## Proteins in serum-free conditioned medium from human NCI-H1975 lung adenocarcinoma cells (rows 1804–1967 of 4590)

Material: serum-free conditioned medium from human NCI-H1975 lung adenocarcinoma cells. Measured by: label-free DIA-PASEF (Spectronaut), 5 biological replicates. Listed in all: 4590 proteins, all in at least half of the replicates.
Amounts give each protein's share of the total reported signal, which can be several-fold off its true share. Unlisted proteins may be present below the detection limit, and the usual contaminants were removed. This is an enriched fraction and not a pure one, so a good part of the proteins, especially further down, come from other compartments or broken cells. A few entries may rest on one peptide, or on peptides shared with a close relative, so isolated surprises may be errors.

rank	gene name	description	share (ppm)	usual location
1804	CLINT1	Clathrin interactor 1	59	cytoplasm and perinuclear region
1805	CTH	Cystathionine gamma-lyase	59	cytoplasm
1806	MRPL12	Large ribosomal subunit protein bL12m	59	mitochondrion
1807	ZC3HAV1	Zinc finger CCCH-type antiviral protein 1	59	cytoplasm and nucleus
1808	FAHD2A	Oxaloacetate tautomerase FAHD2A, mitochondrial	59	mitochondrion
1809	GCLM	Glutamate--cysteine ligase regulatory subunit	59	
1810	PAIP1	Polyadenylate-binding protein-interacting protein 1	59	cytoplasm
1811	SRP68	Signal recognition particle subunit SRP68	59	cytoplasm and nucleus
1812	SEMA4C	Semaphorin-4C	58	postsynaptic density membrane and cytoplasmic vesicle
1813	IARS1	Isoleucine--tRNA ligase, cytoplasmic	58	cytoplasm and cytosol
1814	MYL9	Myosin regulatory light polypeptide 9	58	cytoplasm and cytoskeleton
1815	CASP3	Caspase-3	58	cytoplasm
1816	TOLLIP	Toll-interacting protein	58	cytoplasm and endosome
1817	VPS4B	Vacuolar protein sorting-associated protein 4B	58	late endosome membrane
1818	CD81	CD81 antigen	58	cell membrane and basolateral cell membrane
1819	CHCHD10	Coiled-coil-helix-coiled-coil-helix domain-containing protein 10, mitochondrial	58	mitochondrion
1820	PPAT	Amidophosphoribosyltransferase	58	
1821	WFDC2	WAP four-disulfide core domain protein 2	58	secreted
1822	PLCB3	1-phosphatidylinositol 4,5-bisphosphate phosphodiesterase beta-3	58	cytoplasm and membrane
1823	WIPF2	WAS/WASL-interacting protein family member 2	58	cytoplasm and cytoskeleton
1824	TRAPPC9	Trafficking protein particle complex subunit 9	58	Golgi and endoplasmic reticulum
1825	PHPT1	14 kDa phosphohistidine phosphatase	57	cytoplasm
1826	DR1	Protein Dr1	57	nucleus
1827	PHAX	Phosphorylated adapter RNA export protein	57	nucleus and nucleoplasm
1828	OSTF1	Osteoclast-stimulating factor 1	57	cytoplasm
1829	NUDT1	Oxidized purine nucleoside triphosphate hydrolase	57	cytoplasm and cytosol
1830	RPS6KA3	Ribosomal protein S6 kinase alpha-3	57	nucleus and cytoplasm
1831	DDX42	ATP-dependent RNA helicase DDX42	57	cytoplasm and nucleus
1832	ACACA	Acetyl-CoA carboxylase 1	57	cytoplasm and cytosol
1833	PGGT1B	Geranylgeranyl transferase type-1 subunit beta	57	
1834	IDS	Iduronate 2-sulfatase	57	lysosome
1835	SAE1	SUMO-activating enzyme subunit 1	57	nucleus
1836	GNA15	Guanine nucleotide-binding protein subunit alpha-15	57	
1837	RPAP3	RNA polymerase II-associated protein 3	57	
1838	SRRM2	Serine/arginine repetitive matrix protein 2	57	nucleus
1839	CUTA	Protein CutA	57	
1840	RABEPK	Rab9 effector protein with kelch motifs	57	cytoplasm and endosome membrane
1841	ALS2CL	ALS2 C-terminal-like protein	57	cytoplasm
1842	GEMIN5	Gem-associated protein 5	57	nucleus and nucleoplasm
1843	UBL5	Ubiquitin-like protein 5	57	cytoplasm and nucleus
1844	TNFAIP2	Tumor necrosis factor alpha-induced protein 2	57	
1845	GET4	Golgi to ER traffic protein 4 homolog	56	cytoplasm and cytosol
1846	TPR	Nucleoprotein TPR	56	nucleus and nuclear pore complex
1847	UBE2D2	Ubiquitin-conjugating enzyme E2 D2	56	
1848	SRRT	Serrate RNA effector molecule homolog	56	nucleus and nucleoplasm
1849	GIPC1	PDZ domain-containing protein GIPC1	56	cytoplasm and membrane
1850	NUP205	Nuclear pore complex protein Nup205	56	nucleus and nuclear pore complex
1851	PALLD	Palladin	56	cytoplasm and cytoskeleton
1852	MANBA	Beta-mannosidase	56	lysosome
1853	DBR1	Lariat debranching enzyme	56	nucleus
1854	SERPINA5	Plasma serine protease inhibitor	56	secreted and extracellular space
1855	NUP50	Nuclear pore complex protein Nup50	56	nucleus and nuclear pore complex
1856	POR	NADPH--cytochrome P450 reductase	56	endoplasmic reticulum
1857	ITPA	Inosine triphosphate pyrophosphatase	56	cytoplasm
1858	GPHN	Gephyrin	56	postsynaptic cell membrane and cell membrane
1859	PCDHGC3	Protocadherin gamma-C3	56	cell membrane
1860	HMOX2	Heme oxygenase 2	56	microsome membrane and endoplasmic reticulum
1861	GALK1	Galactokinase	56	
1862	NECAP2	Adaptin ear-binding coat-associated protein 2	56	cytoplasmic vesicle and clathrin-coated vesicle membrane
1863	ARHGEF1	Rho guanine nucleotide exchange factor 1	56	cytoplasm and membrane
1864	DYNLRB1	Dynein light chain roadblock-type 1	56	cytoplasm and cytoskeleton
1865	MEPCE	7SK snRNA methylphosphate capping enzyme	56	nucleus
1866	EREG	Proepiregulin	56	secreted and extracellular space
1867	SEZ6L2	Seizure 6-like protein 2	55	cell membrane and endoplasmic reticulum
1868	HTRA1	Serine protease HTRA1	55	cell membrane and secreted
1869	ACOT13	Acyl-coenzyme A thioesterase 13	55	cytoplasm and cytosol
1870	FIS1	Mitochondrial fission 1 protein	55	mitochondrion and peroxisome
1871	PXDN	Peroxidasin homolog	55	secreted and extracellular space
1872	CD2BP2	CD2 antigen cytoplasmic tail-binding protein 2	55	cytoplasm and nucleus
1873	HINT2	Adenosine 5'-monophosphoramidase HINT2	55	mitochondrion
1874	SRP9	Signal recognition particle 9 kDa protein	55	cytoplasm
1875	RAB34	Ras-related protein Rab-34	55	cytoplasm and Golgi
1876	LRRC47	Leucine-rich repeat-containing protein 47	55	
1877	ME2	NAD-dependent malic enzyme, mitochondrial	55	mitochondrion
1878	ARFIP1	Arfaptin-1	55	Golgi
1879	LAMB1	Laminin subunit beta-1	55	secreted and extracellular space
1880	PARP4	Protein mono-ADP-ribosyltransferase PARP4	55	cytoplasm and nucleus
1881	SLTM	SAFB-like transcription modulator	55	nucleus
1882	NCS1	Neuronal calcium sensor 1	55	Golgi and postsynaptic density
1883	RBM4B	RNA-binding protein 4B	55	nucleus and nucleolus
1884	PPM1G	Protein phosphatase 1G	55	cytoplasm and membrane
1885	NSUN2	RNA cytosine C(5)-methyltransferase NSUN2	55	nucleus and nucleolus
1886	ARHGAP17	Rho GTPase-activating protein 17	55	membrane and cytoplasm
1887	FABP1	Fatty acid-binding protein, liver	55	cytoplasm
1888	ADPRS	ADP-ribosylhydrolase ARH3	55	nucleus and cytoplasm
1889	KIFBP	KIF-binding protein	55	cytoplasm and cytoskeleton
1890	NAA25	N-alpha-acetyltransferase 25, NatB auxiliary subunit	54	cytoplasm
1891	DYNC1LI1	Cytoplasmic dynein 1 light intermediate chain 1	54	cytoplasm and chromosome
1892	NUDT3	Diphosphoinositol polyphosphate phosphohydrolase 1	54	cytoplasm and nucleus
1893	ISYNA1	Inositol-3-phosphate synthase 1	54	cytoplasm
1894	GCNT1	Beta-1,3-galactosyl-O-glycosyl-glycoprotein beta-1,6-N-acetylglucosaminyltransferase	54	Golgi
1895	PROM2	Prominin-2	54	apical cell membrane and basolateral cell membrane
1896	ATP6V1F	V-type proton ATPase subunit F	54	cytoplasmic vesicle and secretory vesicle
1897	FEN1	Flap endonuclease 1	54	nucleus and nucleolus
1898	S100A16	Protein S100-A16	54	nucleus and nucleolus
1899	ITGA6	Integrin alpha-6	54	cell membrane
1900	GPS1	COP9 signalosome complex subunit 1	54	cytoplasm and nucleus
1901	MATR3	Matrin-3	54	nucleus
1902	FHL3	Four and a half LIM domains protein 3	54	nucleus and cytoplasm
1903	G3BP2	Ras GTPase-activating protein-binding protein 2	54	cytoplasm and stress granule
1904	PSMG3	Proteasome assembly chaperone 3	54	
1905	RSU1	Ras suppressor protein 1	54	
1906	RABGGTB	Geranylgeranyl transferase type-2 subunit beta	54	
1907	MFAP1	Microfibrillar-associated protein 1	54	nucleus
1908	TYRO3	Tyrosine-protein kinase receptor TYRO3	54	cell membrane
1909	SERPINB5	Serpin B5	54	secreted and extracellular space
1910	MRTO4	mRNA turnover protein 4 homolog	54	nucleus and nucleolus
1911	LRPPRC	Leucine-rich PPR motif-containing protein, mitochondrial	54	mitochondrion and nucleus
1912	SPAG7	Sperm-associated antigen 7	54	nucleus
1913	TGFB1	Transforming growth factor beta-1 proprotein	54	secreted and extracellular space
1914	RAB13	Ras-related protein Rab-13	54	cell membrane and cytoplasmic vesicle membrane
1915	MEAK7	MTOR-associated protein MEAK7	53	membrane and cytoplasm
1916	EPB41L2	Band 4.1-like protein 2	53	cytoplasm and cytoskeleton
1917	AMPD2	AMP deaminase 2	53	
1918	FERMT2	Fermitin family homolog 2	53	cytoplasm and cell cortex
1919	LMAN2	Vesicular integral-membrane protein VIP36	53	endoplasmic reticulum and Golgi
1920	EIF2B1	Translation initiation factor eIF2B subunit alpha	53	cytoplasm and cytosol
1921	ARHGDIB	Rho GDP-dissociation inhibitor 2	53	cytoplasm and cytosol
1922	EIF2B2	Translation initiation factor eIF2B subunit beta	53	cytoplasm and cytosol
1923	IFIT3	Interferon-induced protein with tetratricopeptide repeats 3	53	cytoplasm and mitochondrion
1924	SMC2	Structural maintenance of chromosomes protein 2	53	nucleus and cytoplasm
1925	EXOSC5	Exosome complex component RRP46	53	nucleus and nucleolus
1926	CDC5L	Cell division cycle 5-like protein	53	nucleus and cytoplasm
1927	WASF2	Actin-binding protein WASF2	53	cytoplasm and cytoskeleton
1928	GORASP2	Golgi reassembly-stacking protein 2	53	Golgi and endoplasmic reticulum
1929	SETD7	Histone-lysine N-methyltransferase SETD7	53	nucleus and chromosome
1930	DYNC1LI2	Cytoplasmic dynein 1 light intermediate chain 2	53	cytoplasm and cytoskeleton
1931	RPA2	Replication protein A 32 kDa subunit	53	nucleus and pml body
1932	DIP2B	Disco-interacting protein 2 homolog B	53	cell projection and dendrite
1933	SRGN	Serglycin	53	cytoplasmic granule and cytolytic granule
1934	CIAO2B	Cytosolic iron-sulfur assembly component 2B	53	nucleus and cytoplasm
1935	LBR	Delta(14)-sterol reductase LBR	53	nucleus and endoplasmic reticulum
1936	RBKS	Ribokinase	53	cytoplasm and nucleus
1937	COPS7A	COP9 signalosome complex subunit 7a	53	cytoplasm and nucleus
1938	SNAP23	Synaptosomal-associated protein 23	53	cell membrane and synapse
1939	EIF4A2	Eukaryotic initiation factor 4A-II	53	
1940	WBP2	WW domain-binding protein 2	52	cytoplasm and nucleus
1941	GET3	ATPase GET3	52	cytoplasm and endoplasmic reticulum
1942	TNFRSF6B	Tumor necrosis factor receptor superfamily member 6B	52	secreted
1943	TIMM9	Mitochondrial import inner membrane translocase subunit Tim9	52	mitochondrion
1944	CPM	Carboxypeptidase M	52	cell membrane
1945	ANP32E	Acidic leucine-rich nuclear phosphoprotein 32 family member E	52	cytoplasm and nucleus
1946	PBK	Lymphokine-activated killer T-cell-originated protein kinase	52	
1947	SORT1	Sortilin	52	Golgi and endosome membrane
1948	VPS25	Vacuolar protein-sorting-associated protein 25	52	cytoplasm and endosome membrane
1949	SEC23IP	SEC23-interacting protein	52	cytoplasmic vesicle and copii-coated vesicle membrane
1950	NUP37	Nucleoporin Nup37	52	chromosome and centromere
1951	PURB	Transcriptional regulator protein Pur-beta	52	nucleus
1952	DIS3L2	DIS3-like exonuclease 2	52	cytoplasm and p-body
1953	KIF5B	Kinesin-1 heavy chain	52	cytoplasm and cytoskeleton
1954	DDAH1	N(G),N(G)-dimethylarginine dimethylaminohydrolase 1	52	
1955	PSMD10	26S proteasome non-ATPase regulatory subunit 10	52	cytoplasm and nucleus
1956	SRXN1	Sulfiredoxin-1	52	cytoplasm
1957	DDX17	Probable ATP-dependent RNA helicase DDX17	52	nucleus and nucleolus
1958	TCN1	Transcobalamin-1	52	secreted
1959	HIF1AN	Hypoxia-inducible factor 1-alpha inhibitor	51	nucleus and cytoplasm
1960	ADD1	Alpha-adducin	51	cytoplasm and cytoskeleton
1961	HNRNPUL2	Heterogeneous nuclear ribonucleoprotein U-like protein 2	51	nucleus
1962	USP4	Ubiquitin carboxyl-terminal hydrolase 4	51	cytoplasm and nucleus
1963	MISP	Mitotic interactor and substrate of PLK1	51	cell junction and focal adhesion
1964	DNAJC7	DnaJ homolog subfamily C member 7	51	cytoplasm and nucleus
1965	YLPM1	YLP motif-containing protein 1	51	nucleus
1966	HAT1	Histone acetyltransferase type B catalytic subunit	51	nucleus and mitochondrion
1967	CSNK1A1	Casein kinase I isoform alpha	51	cytoplasm and cytoskeleton